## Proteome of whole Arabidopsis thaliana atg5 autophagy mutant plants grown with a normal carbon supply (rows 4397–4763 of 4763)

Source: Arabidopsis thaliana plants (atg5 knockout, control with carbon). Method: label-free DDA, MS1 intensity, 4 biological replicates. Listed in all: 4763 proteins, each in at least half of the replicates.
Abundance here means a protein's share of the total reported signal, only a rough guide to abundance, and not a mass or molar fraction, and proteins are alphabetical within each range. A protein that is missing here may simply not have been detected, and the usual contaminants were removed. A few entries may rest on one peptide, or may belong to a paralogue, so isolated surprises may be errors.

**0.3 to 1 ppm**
gene	name
2A6	1-aminocyclopropane-1-carboxylate oxidase homolog 5
4CLL2	4-coumarate--CoA ligase-like 2
AAPT1	Choline/ethanolaminephosphotransferase 1
ABCG11	ABC transporter G family member 11
ACA2	Calcium-transporting ATPase 2, plasma membrane-type
ACBP1	Acyl-CoA-binding domain-containing protein 1
ACBP3	Acyl-CoA-binding domain-containing protein 3
ACP1	Acyl carrier protein 1, chloroplastic
ADT5	Arogenate dehydratase 5, chloroplastic
ARID3	AT-rich interactive domain-containing protein 3
ASHR2	Histone-lysine N-methyltransferase ASHR2
At1g03290	ELKS/Rab6-interacting/CAST family protein
AT1G04130.1	tetratricopeptide repeat 2
At1g06070	basic leucine-zipper 69
AT1G07170.4	
At1g08050	T6D22.13
At1g09920	TRAF-type domain-containing protein
At1g12200	Flavin-containing monooxygenase FMO GS-OX-like 2
At1g13860	Probable methyltransferase PMT4
At1g16270	B4 Raf-like protein kinase
At1g17330	cyclic nucleotidedependent phosphodiesterase 1
At1g17620	(thale cress) hypothetical protein
AT1G19740.1	Lon domain-containing protein 1
At1g21660	AT1G21660 protein
At1g26690	Transmembrane emp24 domain-containing protein p24delta9
At1g30680	Twinkle homolog protein, chloroplastic/mitochondrial
At1g30720	Berberine bridge enzyme-like 10
At1g35340	ATP-dependent protease La (LON) domain protein
At1g53345	DHHA1 domain protein
At1g56120	non-specific serine/threonine protein kinase
At1g60730	Probable aldo-keto reductase 5
At1g64930	cytochrome P450, family 87, subfamily A, polypeptide 7
At1g80180	MAPK kinase substrate protein At1g80180
At2g15130	Plant basic secretory protein (BSP) family protein
At2g17845	NAD(P)-binding Rossmann-fold superfamily protein
At2g29260	Tropinone reductase homolog At2g29260, chloroplastic
At2g37400	Uncharacterized protein
At2g37680	Glucose-induced degradation-like protein
At2g43465	RNA-binding ASCH domain protein
At2g44360	Ecotropic viral integration site protein
At2g44710	RNA-binding (RRM/RBD/RNP motifs) family protein
At2g45640	Histone deacetylase complex subunit SAP18
At3g03040	F-box protein At3g03040
At3g04220	ADP-ribosyl cyclase/cyclic ADP-ribose hydrolase
At3g07460	Transmembrane protein
At3g12030	Calcium load-activated calcium channel
At3g12650	Transmembrane protein
At3g18270	cytochrome P450, family 77, subfamily A, polypeptide 5 pseudogene
At3g23510	Amine oxidase domain-containing protein
AT3G27160.1	GLUCOSE HYPERSENSITIVE 1, LOW PHOTOSYNTHETIC EFFICIENCY2
At3g46920	Protein kinase superfamily protein with octicosapeptide/Phox/Bem1p domain
At3g47630	Phosphatidate cytidylyltransferase, mitochondrial
At3g48410	Alpha/beta-Hydrolases superfamily protein
At3g49140	Uncharacterized protein At3g49140
At3g59480	Probable fructokinase-4
At3g60260	(thale cress) hypothetical protein
At3g62450	(thale cress) hypothetical protein
At4g00585	Transmembrane protein
At4g24730	Manganese-dependent ADP-ribose/CDP-alcohol diphosphatase
At4g28703	(thale cress) hypothetical protein
At4g32960	BRISC and BRCA1-A complex member 1
At4g36210	Transmembrane/coiled-coil protein (DUF726)
At5g04520	3-oxoacyl-[acyl-carrier-protein] synthase-like protein
At5g06830	CDK5RAP3 protein homolog
At5g07340	Calnexin homolog 2
At5g09270	(thale cress) hypothetical protein
At5g12190	Splicing factor 3B subunit 6-like protein
At5g14720	MITOGEN-ACTIVATED PROTEIN KINASE KINASE KINASE KINASE4, TARGET OF TEMPERATURE3
At5g15030	Paired amphipathic helix (PAH2) superfamily protein
At5g15760	Small ribosomal subunit protein cS23y
At5g18200	ADP-glucose phosphorylase
At5g23390	AT5g23390/T32G24_2
At5g27670	Probable histone H2A.5
AT5G46870.2	
At5g55860	WEB family protein At5g55860
At5g59480	Putative ripening-related protein-like
At5g64650	50S ribosomal protein L17
At5g65960	Uncharacterized protein
ATG8I	Autophagy-related protein 8i
ATJ2	Chaperone protein dnaJ 2
BASS4	Probable sodium/metabolite cotransporter BASS4, chloroplastic
BCA6	Beta carbonic anhydrase 6, mitochondrial
BGAL2	Beta-galactosidase 2
BOLA1	Protein BOLA1, chloroplastic
CAMTA2	Calmodulin-binding transcription activator 2
CEQORH	Chloroplast envelope quinone oxidoreductase homolog
CIP1	COP1-interactive protein 1
CJD1	Protein CHLOROPLAST J-LIKE DOMAIN 1, chloroplastic
COG7	Conserved oligomeric Golgi complex subunit 7
CYP22	Peptidyl-prolyl cis-trans isomerase CYP22
CYP705A22	Cytochrome P450 705A22
CYP71A20	Cytochrome P450 71A20
CYP71B6	Cytochrome P450 71B6
CYP71B7	Cytochrome P450 71B7
DEK4	DEK domain-containing chromatin-associated protein 4
ECT1	YTH domain-containing protein ECT1
EIF4B2	Eukaryotic translation initiation factor 4B2
EIN2	Ethylene-insensitive protein 2
EXPA9	Expansin-A9
FIP37	FKBP12-interacting protein of 37 kDa
GASA7	Gibberellin-regulated protein 7
GRP3	Glycine-rich protein 3
HDT1	Histone deacetylase HDT1
HO3	Heme oxygenase 3, chloroplastic
IGMT2	Indole glucosinolate O-methyltransferase 2
ILR1	IAA-amino acid hydrolase ILR1
IQD28	Protein IQ-DOMAIN 28
JAC1	J domain-containing protein required for chloroplast accumulation response 1
LTPG13	Non-specific lipid transfer protein GPI-anchored 13
MIP2	MAG2-interacting protein 2
MOS4	Pre-mRNA-splicing factor SPF27 homolog
MSR1	Protein MANNAN SYNTHESIS-RELATED 1
NAR1	Protein NAR1
NDC1	Alternative NAD(P)H-ubiquinone oxidoreductase C1, chloroplastic/mitochondrial
NPF8.3	Protein NRT1/ PTR FAMILY 8.3
NRPA1	DNA-directed RNA polymerase I subunit 1
OASA2	Putative inactive cysteine synthase 2
OEP21A	Outer envelope pore protein 21A, chloroplastic
PCMP-H81	Pentatricopeptide repeat-containing protein At3g57430, chloroplastic
PER37	Peroxidase 37
PGIP1	Polygalacturonase inhibitor 1
PHF1	SEC12-like protein 1
PPR4	Pentatricopeptide repeat-containing protein At5g04810, chloroplastic
PRIN2	Protein PLASTID REDOX INSENSITIVE 2, chloroplastic
RAE1	Protein RAE1
RAF20	RAF-like serine/threonine-protein kinase 20
RLP43	Receptor-like protein 43
RMD5	Protein RMD5 homolog
S-ACP-DES1	Stearoyl-[acyl-carrier-protein] 9-desaturase 1, chloroplastic
SBT1.5	Subtilisin-like protease SBT1.5
SBT4.12	Subtilisin-like protease SBT4.12
SCYL2B	SCY1-like protein 2 B
SRP19	Signal recognition particle 19 kDa protein
STR8	Rhodanese-like domain-containing protein 8, chloroplastic
SUC2	Sucrose transport protein SUC2
TOM20-4	Mitochondrial import receptor subunit TOM20-4
TPS11	Probable alpha,alpha-trehalose-phosphate synthase [UDP-forming] 11
TPS16	Putative terpenoid synthase 16
UBQ12	Polyubiquitin 12
UGT72B3	UDP-glycosyltransferase 72B3
UGT85A5	UDP-glycosyltransferase 85A5
UPM1	S-adenosyl-L-methionine-dependent uroporphyrinogen III methyltransferase, chloroplastic
VPS33	Vacuolar protein-sorting-associated protein 33 homolog
VPS35B	Vacuolar protein sorting-associated protein 35B
VTI11	Vesicle transport v-SNARE 11
XRN4	5'-3' exoribonuclease 4
YIP4B	Protein YIP4b

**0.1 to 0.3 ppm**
symbol	name
ACA10	Calcium-transporting ATPase 10, plasma membrane-type
ADF8	Actin-depolymerizing factor 8
ADS2	Delta-9 acyl-lipid desaturase 2
AHL	3',5'-bisphosphate nucleotidase AHL
APX6	Putative L-ascorbate peroxidase 6
ARS1	Protein ABA AND ROS SENSITIVE 1
AT1G09810.1	evolutionarily conserved C-terminal region 11
At1g13990	AT4g27310/M4I22_120
At1g15470	XPO1-Interacting WD40 protein 1
AT1G19140.2	
At1g27150	T7N9.21
At1g29370	GBF-interacting protein 1 N-terminal domain-containing protein
At1g31850	Probable methyltransferase PMT20
At1g35780	N-lysine methyltransferase
At1g43860	At1g43860
At1g48110	evolutionarily conserved C-terminal region 7
At1g59790	Putative cullin-like protein 2
AT1G70880.1	
At2g04570	GDSL esterase/lipase At2g04570
At2g16460	Uncharacterized protein
At2g17320	AT2G17320 protein
At2g30720	Uncharacterized protein At2g30720
At2g39360	Probable receptor-like protein kinase At2g39360
At2g42310	Uncharacterized protein
At2g45330	embryo defective 1067, 2' tRNA phosphotransferase
At3g05730	Defensin-like protein 205
At3g09860	Uncharacterized protein
At3g16670	AT3g16670/MGL6_12
AT3G46930.2	Raf-Like Mitogen-Activated Protein Kinase Kinase Kinase 43
At3g47890	Ubiquitin carboxyl-terminal hydrolase-related protein
AT3G49490.1	
AT3G52660.2	
At3g53040	Late embryogenesis abundant protein At3g53040
At3g55140	Pectate lyase
At3g55600	At3g55600
At3g61080	Protein-ribulosamine 3-kinase, chloroplastic
At4g22285	Ubiquitin C-terminal hydrolases superfamily protein
At4g31740	Sec1/munc18-like (SM) proteins superfamily
At5g04830	(thale cress) hypothetical protein
At5g05360	At5g05360
At5g15640	Mitochondrial substrate carrier family protein
At5g18630	Alpha/beta-Hydrolases superfamily protein
AT5G19290.1	
At5g19750	Peroxisomal membrane 22 kDa (Mpv17/PMP22) family protein
At5g20200	NUCLEOPORIN 82
At5g27970	ARM repeat superfamily protein
At5g35735	Cytochrome b561 and DOMON domain-containing protein At5g35735
At5g38100	Probable S-adenosylmethionine-dependent methyltransferase At5g38100
At5g58800	Probable NAD(P)H dehydrogenase (quinone) FQR1-like 3
ATE1	Arginyl-tRNA--protein transferase 1
BHLH81	Transcription factor bHLH81
BKN1	Inactive serine/threonine-protein kinase BKN1
BZIP18	bZIP transcription factor 18
CML12	Calmodulin-like protein 12
COG8	Conserved oligomeric Golgi complex subunit 8
CRWN1	Protein CROWDED NUCLEI 1
DAR1	Protein DA1-related 1
ELC	Protein ELC
ELP6	Elongator complex protein 6
ENODL9	Early nodulin-like protein 9
FLA15	Fasciclin-like arabinogalactan protein 15
FUC95A	Alpha-L-fucosidase 2
FY	Flowering time control protein FY
GAMMACAL2	Gamma carbonic anhydrase-like 2, mitochondrial
GOLS2	Galactinol synthase 2
HSP18.1	18.1 kDa class I heat shock protein
HSP21.7	21.7 kDa class VI heat shock protein
HSPRO2	Nematode resistance protein-like HSPRO2
IAN9	Immune-associated nucleotide-binding protein 9
ICL	Isocitrate lyase
IWS1	Protein IWS1 homolog 1
KIN14B	Kinesin-like protein KIN-14B
KLCR2	Protein KINESIN LIGHT CHAIN-RELATED 2
LIR1	Light-regulated protein 1, chloroplastic
LTP10	Non-specific lipid-transfer protein 10
MAP65-2	65-kDa microtubule-associated protein 2
MAX2	F-box protein MAX2
MBF1B	Multiprotein-bridging factor 1b
MCM4	DNA replication licensing factor MCM4
MES17	Methylesterase 17
MKK5	Mitogen-activated protein kinase kinase 5
MLO2	MLO-like protein 2
NPC3	Non-specific phospholipase C3
NRPA2	DNA-directed RNA polymerase I subunit 2
NUDT27	Nudix hydrolase 27, chloroplastic
NUP43	Nuclear pore complex protein NUP43
OCP3	Protein OVEREXPRESSOR OF CATIONIC PEROXIDASE 3
PCMP-H18	Pentatricopeptide repeat-containing protein At1g09410, mitochondrial
PDIL5-4	Protein disulfide-isomerase 5-4
PHOX4	Protein PHOX4
PNC2	Peroxisomal adenine nucleotide carrier 2
PPA3	Soluble inorganic pyrophosphatase 3
PVA12	Vesicle-associated protein 1-2
RABA1D	Ras-related protein RABA1d
RH52	DEAD-box ATP-dependent RNA helicase 52
RIBF2	FAD synthetase 2, chloroplastic
RNL	tRNA ligase 1
RPP0A	Large ribosomal subunit protein uL10z
RPS15AE	Small ribosomal subunit protein uS8my
RPS9C	Small ribosomal subunit protein uS4y
SAP3	Zinc finger A20 and AN1 domain-containing stress-associated protein 3
SAP7	Zinc finger A20 and AN1 domain-containing stress-associated protein 7
SCD2	Coiled-coil domain-containing protein SCD2
SEC8	Exocyst complex component SEC8
SMG7	Nonsense-mediated mRNA decay factor SMG7
SRC2	Protein SRC2 homolog
SWEETIE	Protein SWEETIE
SYP122	Syntaxin-122
SYP43	Syntaxin-43
TON1B	Protein TONNEAU 1b
UEV1A	Ubiquitin-conjugating enzyme E2 variant 1A
UGE2	UDP-glucose 4-epimerase 2
UGT71C3	UDP-glycosyltransferase 71C3
WDL5	Protein WVD2-like 5
XTH23	Probable xyloglucan endotransglucosylase/hydrolase protein 23

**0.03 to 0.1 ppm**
gene name	protein name
ACA8	Calcium-transporting ATPase 8, plasma membrane-type
AHL29	AT-hook motif nuclear-localized protein 29
ALB3	Inner membrane protein ALBINO3, chloroplastic
ALB4	ALBINO3-like protein 1, chloroplastic
At1g01920	SET domain-containing protein
At1g04140	Transducin family protein / WD-40 repeat family protein
At1g05150	Uncharacterized TPR repeat-containing protein At1g05150
At1g11330	G-type lectin S-receptor-like serine/threonine-protein kinase At1g11330
At1g26320	Zinc-binding dehydrogenase family protein
At1g30910	MOSC domain-containing protein
At1g43900	Probable protein phosphatase 2C 11
AT1G67630.1	DNA polymerase alpha 2, EMBRYO DEFECTIVE 2814
At1g72090	Threonylcarbamoyladenosine tRNA methylthiotransferase
At1g73460	plant-specific dual-specificity tyrosine phosphorylation-regulated kinase 2A
At1g80030	DNA J protein A7
At2g30820	Protein JASON
At2g32450	Uncharacterized TPR repeat-containing protein At2g32450
At2g40070	Basic Proline-rich Protein 1
At2g45250	Uncharacterized protein At2g45250
At3g05190	Branched-chain-amino-acid aminotransferase-like protein 1
At3g10130	Heme-binding-like protein At3g10130, chloroplastic
At3g15410	Leucine-rich repeat (LRR) family protein
At3g21950	S-adenosyl-L-methionine-dependent methyltransferases superfamily protein
At3g23540	Serine aminopeptidase S33 domain-containing protein
At3g26250	Cysteine/Histidine-rich C1 domain family protein
AT3G49990.1	
At3g51050	NEW ENHANCER of ROOT DWARFISM1
At3g51580	(thale cress) hypothetical protein
At3g58640	non-specific serine/threonine protein kinase
At4g15955	Alpha/beta-Hydrolases superfamily protein
At4g22180	Putative F-box protein At4g22180
At4g26620	Sucrase-like protein
At4g27120	DDRGK domain-containing protein 1
At5g03440	(thale cress) hypothetical protein
At5g05570	Tomosyn
At5g07080	HXXXD-type acyl-transferase family protein
AT5G07810.1	
AT5G08450.2	Histone Deacetylation Complex 1, RXT3-like
At5g12120	(thale cress) hypothetical protein
At5g13200	GEM-like protein 5
AT5G17910.3	
At5g61450	P-loop containing nucleoside triphosphate hydrolases superfamily protein
BAM9	Inactive beta-amylase 9
CALS1	Callose synthase 1
CLPX3	CLP protease regulatory subunit CLPX3, mitochondrial
CRK28	Cysteine-rich receptor-like protein kinase 28
CRY1	Cryptochrome-1
DEK2	DEK domain-containing chromatin-associated protein 2
DEK3	DEK domain-containing chromatin-associated protein 3
FC2	Ferrochelatase-2, chloroplastic
GOS12	Golgi SNAP receptor complex member 1-2
HAB2	Protein phosphatase 2C 7
IPT9	tRNA dimethylallyltransferase 9
JAL5	Jacalin-related lectin 5
MAP1D	Methionine aminopeptidase 1D, chloroplastic/mitochondrial
MBD11	Methyl-CpG-binding domain-containing protein 11
MCU2	Calcium uniporter protein 2, mitochondrial
MSSP1	Monosaccharide-sensing protein 1
MT3	Metallothionein-like protein 3
NRPB9B	DNA-directed RNA polymerases II, IV and V subunit 9B
PAPS4	Nuclear poly(A) polymerase 4
PAT09	Probable protein S-acyltransferase 9
PIRL1	Plant intracellular Ras-group-related LRR protein 1
PUX9	Plant UBX domain-containing protein 9
RH9	DEAD-box ATP-dependent RNA helicase 9, mitochondrial
RNE	Ribonuclease E/G-like protein, chloroplastic
RPS16-2	Small ribosomal subunit protein bS16m/bS16c
RPS17D	Small ribosomal subunit protein eS17w
RRA3	Arabinosyltransferase RRA3
RST1	Protein RST1
SEC16B	Protein transport protein SEC16B homolog
SIS8	Probable serine/threonine-protein kinase SIS8
SPS4	Sucrose-phosphate synthase 4
SR45	Serine/arginine-rich splicing factor SR45
SUGTL3	Sugar transporter ERD6-like 2
TAF15B	Transcription initiation factor TFIID subunit 15b
TIC	Protein TIME FOR COFFEE
TOM6	Mitochondrial import receptor subunit TOM6 homolog
TOR1	Microtubule-associated protein TORTIFOLIA1
UPL4	E3 ubiquitin-protein ligase UPL4
WAP	WPP domain-associated protein

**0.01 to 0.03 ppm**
gene	protein
APRR3	Two-component response regulator-like APRR3
At1g01770	Propionyl-CoA carboxylase
At1g53645	Uncharacterized protein At1g53645
At2g37460	WAT1-related protein At2g37460
At3g05570	At3g05570
At3g17160	At3g17160
At3g52640/At3g52650	Nicastrin
At4g16090	Uncharacterized protein
At4g26965	NADH dehydrogenase [ubiquinone] 1 alpha subcomplex subunit 12
AT5G05520.1	
BUB3.1	Mitotic checkpoint protein BUB3.1
CASP3	Casparian strip membrane protein 3
CPL2	RNA polymerase II C-terminal domain phosphatase-like 2
HSP23.5	23.5 kDa heat shock protein, mitochondrial
NRPB6B	DNA-directed RNA polymerases II and V subunit 6B
OFUT15	O-fucosyltransferase 15
PCMP-H29	Pentatricopeptide repeat-containing protein At2g41080
PDP3	PWWP domain-containing protein 3
PXG3	Probable peroxygenase 3
TAF6B	Transcription initiation factor TFIID subunit 6b
VAL1	B3 domain-containing transcription repressor VAL1

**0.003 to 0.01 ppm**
symbol	description
MO2	Monooxygenase 2
SNI1	Negative regulator of systemic acquired resistance SNI1
SZE1	Serine/threonine-protein kinase SZE1